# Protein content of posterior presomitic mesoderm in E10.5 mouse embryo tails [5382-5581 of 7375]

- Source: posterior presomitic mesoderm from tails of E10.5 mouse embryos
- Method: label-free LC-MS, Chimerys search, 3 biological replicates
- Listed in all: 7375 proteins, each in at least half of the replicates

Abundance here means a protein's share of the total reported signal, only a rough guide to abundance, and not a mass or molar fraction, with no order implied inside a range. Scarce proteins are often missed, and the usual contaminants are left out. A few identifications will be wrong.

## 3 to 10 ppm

| Symbol | Protein name |
| --- | --- |
| 1700009N14Rik | GTP-binding nuclear protein Ran |
| Abcb6 | ATP-binding cassette sub-family B member 6 |
| Adat2 | tRNA-specific adenosine deaminase 2 |
| Agpat4 | 1-acyl-sn-glycerol-3-phosphate acyltransferase delta |
| Anapc16 | Anaphase-promoting complex subunit 16 |
| Ap3s2 | Putative uncharacterized protein |
| Aptx | Aptx protein |
| Arid4a | AT-rich interactive domain-containing protein 4A |
| Arl15 | ADP-ribosylation factor-like protein 15 |
| Arl2bp | ADP-ribosylation factor-like protein 2-binding protein |
| Arl5b | ADP-ribosylation factor-like 5B |
| Avl9 | Late secretory pathway protein AVL9 homolog |
| B3galnt2 | UDP-GalNAc:beta-1,3-N-acetylgalactosaminyltransferase 2 |
| Bcl2l1 | Bcl-x-gamma |
| Bet1 | BET1 homolog |
| Bet1l | BET1-like protein |
| Bid | BH3-interacting domain death agonist |
| Bloc1s5 | Biogenesis of lysosome-related organelles complex 1 subunit 5 |
| Btbd2 | BTB (POZ) domain-containing 2 |
| Ccdc127 | Coiled-coil domain-containing protein 127 |
| Ccny | Cyclin-Y |
| Cd93 | Complement component C1q receptor |
| Cep135 | Centrosomal protein of 135 kDa |
| Cep41 | Centrosomal protein of 41 kDa |
| Chd2 | Chromodomain-helicase-DNA-binding protein 2 |
| Chtf8 | Chromosome transmission fidelity protein 8 homolog |
| Ciao2a | Cytosolic iron-sulfur assembly component 2A |
| Cldn6 | Claudin |
| Cldn9 | Claudin-9 |
| Cmc1 | Putative uncharacterized protein |
| Cobl | Cordon-bleu |
| Col3a1 | MKIAA4231 protein |
| Ctsc | Putative uncharacterized protein |
| Ddx28 | Probable ATP-dependent RNA helicase DDX28 |
| Ddx59 | Probable ATP-dependent RNA helicase DDX59 |
| Dennd10 | DENN domain-containing protein 10 |
| Dennd5b | DENN domain-containing protein 5B |
| Derl1 | Derlin |
| Derl2 | Derlin-2 |
| Dis3l | DIS3-like exonuclease 1 |
| Dmac1 | Distal membrane-arm assembly complex protein 1 |
| Dnajc1 | DnaJ homolog subfamily C member 1 |
| Dtd1 | D-aminoacyl-tRNA deacylase 1 |
| Dus1l | tRNA-dihydrouridine(16/17) synthase |
| Dysf | Dysferlin |
| Eaf1 | ELL-associated factor 1 |
| Ebp | 3-beta-hydroxysteroid-Delta(8),Delta(7)-isomerase |
| Eif4ebp1 | Putative uncharacterized protein |
| Epc2 | Enhancer of polycomb homolog 2 |
| Erf | ETS domain-containing transcription factor ERF |
| Erlin1 | Erlin-1 |
| Evi5 | Ecotropic viral integration site 5 protein |
| F2 | Prothrombin |
| Fabp3-ps1 | Uncharacterized protein |
| Fam168a | Protein FAM168A |
| Fibp | Acidic fibroblast growth factor intracellular-binding protein |
| Flad1 | FAD synthase |
| Fundc2 | FUN14 domain-containing protein 2 |
| Fv1 | Friend virus susceptibility protein 1 |
| Fzd2 | Frizzled-2 |
| Galm | Aldose 1-epimerase |
| Galt | Galactose-1-phosphate uridylyltransferase |
| Gba1 | Lysosomal acid glucosylceramidase |
| Gcc1 | GRIP and coiled-coil domain-containing protein 1 |
| Gemin2 | Gem-associated protein 2 |
| Gigyf1 | GRB10-interacting GYF protein 1 |
| Gli3 | GLI-Kruppel family member GLI3 |
| Gm3839 | Glyceraldehyde-3-phosphate dehydrogenase |
| Gna14 | Guanine nucleotide-binding protein subunit alpha-14 |
| Grhl2 | Grainyhead-like protein 2 homolog |
| Grip1 | Glutamate receptor-interacting protein 1 |
| Haus2 | HAUS augmin-like complex subunit 2 |
| Hexb | Beta-hexosaminidase |
| Hipk1 | Homeodomain-interacting protein kinase 1 |
| Hmcn1 | Hemicentin-1 |
| Ifi30 | Gamma-interferon-inducible lysosomal thiol reductase |
| Ift52 | Intraflagellar transport protein 52 homolog |
| Isoc2a | Isochorismatase domain-containing protein 2A |
| Itfg2 | KICSTOR complex protein ITFG2 |
| Kansl2 | KAT8 regulatory NSL complex subunit 2 |
| Kdm6b | Lysine-specific demethylase 6B |
| Kif1c | MKIAA0706 protein |
| Kmt5c | Histone-lysine N-methyltransferase KMT5C |
| Lats1 | Serine/threonine-protein kinase LATS1 |
| Lin54 | Protein lin-54 homolog |
| Lsm1 | U6 snRNA-associated Sm-like protein LSm1 |
| Lzts2 | Leucine zipper putative tumor suppressor 2 |
| Malsu1 | Mitochondrial assembly of ribosomal large subunit protein 1 |
| Man1c1 | alpha-1,2-Mannosidase |
| Mars2 | Methionine-tRNA synthetase 2 (Mitochondrial) |
| Mb21d2 | MCG125361, isoform CRA_a |
| Mbnl1 | Muscleblind-like protein 1 |
| Meak7 | MTOR-associated protein MEAK7 |
| Mettl14 | N(6)-adenosine-methyltransferase non-catalytic subunit METTL14 |
| Mgrn1 | E3 ubiquitin-protein ligase MGRN1 |
| Mideas | ELM2 and Myb/SANT-like domain-containing 1 |
| Mief1 | Smith-Magenis syndrome chromosome region, candidate 7-like (Human) |
| Mis18bp1 | Mis18-binding protein 1 |
| Mpnd | MPN domain-containing protein |
| Mtpap | Poly(A) RNA polymerase, mitochondrial |
| Myo6 | Unconventional myosin-VI |
| Nab2 | NGFI-A-binding protein 2 |
| Ndufaf5 | Arginine-hydroxylase NDUFAF5, mitochondrial |
| Nek4 | NIMA (Never in mitosis gene a)-related expressed kinase 4 |
| Nek6 | Serine/threonine-protein kinase Nek6 |
| Nkapd1 | Expressed sequence AU019823 |
| Noa1 | Nitric oxide-associated protein 1 |
| Nova2 | RNA-binding protein Nova-2 |
| Npl | N-acetylneuraminate lyase |
| Nr2f6 | Nuclear receptor subfamily 2 group F member 6 |
| Odr4 | Protein odr-4 homolog |
| Osbpl8 | Oxysterol-binding protein-related protein 8 |
| Otud5 | OTU domain-containing protein 5 |
| Pan3 | PAN2-PAN3 deadenylation complex subunit Pan3 |
| Pcbp3 | Poly(rC)-binding protein 3 |
| Pcdh8 | Protocadherin-8 |
| Pdlim3 | PDZ and LIM domain protein 3 |
| Pdzd11 | PDZ domain-containing protein 11 |
| Pex11b | Peroxisomal membrane protein 11B |
| Phc1 | Polyhomeotic-like protein 1 |
| Pik3ca | Phosphatidylinositol 4,5-bisphosphate 3-kinase catalytic subunit alpha isoform |
| Pip5k1c | Phosphatidylinositol 4-phosphate 5-kinase type-1 gamma |
| Pla2g15 | Lysosomal phospholipase A and acyltransferase |
| Plscr3 | Phospholipid scramblase |
| Polrmt | DNA-directed RNA polymerase |
| Pon2 | Serum paraoxonase/arylesterase 2 |
| Pop5 | Ribonuclease P/MRP protein subunit POP5 |
| Prdm10 | PR domain zinc finger protein 10 |
| Prdm2 | PR domain-containing 2, with ZNF domain |
| Prkd2 | Serine/threonine-protein kinase D2 |
| Prl2c3 | Growth hormone d1 |
| Ptcd1 | Putative uncharacterized protein |
| Ptgr2 | Prostaglandin reductase 2 |
| Ptpmt1 | Putative uncharacterized protein |
| Ptrhd1 | Putative peptidyl-tRNA hydrolase PTRHD1 |
| Q3TKD9 | ATP synthase subunit a |
| Q8K039 | Uncharacterized protein KIAA1143 homolog |
| Rab28 | Putative uncharacterized protein |
| Rab2b | Ras-related protein Rab-2B |
| Rab3ip | RAB3A interacting protein, isoform CRA_b |
| Rabif | Guanine nucleotide exchange factor MSS4 |
| Ralgapa1 | Ral GTPase-activating protein subunit alpha-1 |
| Rangrf | Ran guanine nucleotide release factor |
| Rcsd1 | CapZ-interacting protein |
| Rimoc1 | RAB7A-interacting MON1-CCZ1 complex subunit 1 |
| Rint1 | RAD50-interacting protein 1 |
| Rlig1 | RNA ligase 1 |
| Rnf216 | E3 ubiquitin-protein ligase RNF216 |
| Rreb1 | Ras-responsive element-binding protein 1 |
| Rsrc1 | Rsrc1 protein |
| Sdhaf1 | Succinate dehydrogenase assembly factor 1, mitochondrial |
| Serpinb9b | Serpin domain-containing protein |
| Sgf29 | SAGA-associated factor 29 |
| Shprh | E3 ubiquitin-protein ligase SHPRH |
| Shroom3 | Protein Shroom3 |
| Slc38a2 | Sodium-coupled neutral amino acid symporter 2 |
| Slit3 | Slit homolog 3 (Drosophila) |
| Smad1 | Mothers against decapentaplegic homolog 1 |
| Smarca2 | Probable global transcription activator SNF2L2 |
| Smg5 | Nonsense-mediated mRNA decay factor SMG5 |
| Smg9 | Nonsense-mediated mRNA decay factor SMG9 |
| Sorbs3 | Vinexin |
| Sox2 | SRY-box containing gene 2 |
| Srd5a3 | Polyprenal reductase |
| Ssna1 | Microtubule nucleation factor SSNA1 |
| Stim2 | Stim2 protein |
| Ston1 | Stonin-1 |
| Stx16 | Syntaxin-16 |
| Sulf1 | Extracellular sulfatase Sulf-1 |
| Taf7 | Transcription initiation factor TFIID subunit 7 |
| Tfap2a | Transcription factor AP-2-alpha |
| Tgoln1 | Tgoln1 protein |
| Tigar | Fructose-2,6-bisphosphatase TIGAR |
| Timm10 | Mitochondrial import inner membrane translocase subunit Tim10 |
| Tmco6 | Transmembrane and coiled-coil domain-containing protein 6 |
| Tmem230 | Transmembrane protein 230 |
| Tnfaip8 | Tumor necrosis factor alpha-induced protein 8 |
| Top3a | DNA topoisomerase |
| Traf6 | TNF receptor-associated factor 6 |
| Trub1 | Pseudouridylate synthase TRUB1 |
| Tsen54 | tRNA-splicing endonuclease subunit Sen54 |
| Ubac1 | Ubiquitin-associated domain-containing protein 1 |
| Ubap1 | Ubiquitin-associated protein 1 |
| Ube2d1 | Ubiquitin-conjugating enzyme E2 D1 |
| Uqcc3 | MCG17864, isoform CRA_b |
| Vav2 | Guanine nucleotide exchange factor VAV2 |
| Vill | Villin-like protein |
| Vps72 | Vacuolar protein sorting-associated protein 72 homolog |
| Wdr19 | WD repeat-containing protein 19 |
| Wdr59 | WD repeat-containing protein 59 |
| Xrcc4 | DNA repair protein XRCC4 |
| Yrdc | Threonylcarbamoyl-AMP synthase |
| Zbtb14 | Putative uncharacterized protein |
| Zc3h7a | Zinc finger CCCH type-containing 7 A |
| Zc4h2 | Zinc finger C4H2 domain-containing protein |
| Zeb2 | Zinc finger E-box-binding homeobox 2 |
| Zfand5 | AN1-type zinc finger protein 5 |
| Zfhx3 | Zinc finger homeobox protein 3 |
| Zfp36l2 | mRNA decay activator protein ZFP36L2 |
| Zfp87 | MCG140700, isoform CRA_c |